== CID9 – Polyadenylate-binding protein-interacting protein 9, Arabidopsis thaliana ==

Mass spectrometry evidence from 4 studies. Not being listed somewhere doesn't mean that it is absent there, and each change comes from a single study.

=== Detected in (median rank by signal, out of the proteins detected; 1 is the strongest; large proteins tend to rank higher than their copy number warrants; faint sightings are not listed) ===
* mature pollen: no. 880 of 3700 (1 study)
* seed: no. 3600 of 7800 (1 study)
* whole plant: no. 6500 of 10000 (1 study)

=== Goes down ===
* imbibed (48 h) vs after-ripened seeds, monosomal fraction — seeds of Arabidopsis thaliana accession Cvi-0 — quantified only in Cvi AR mono (n=3)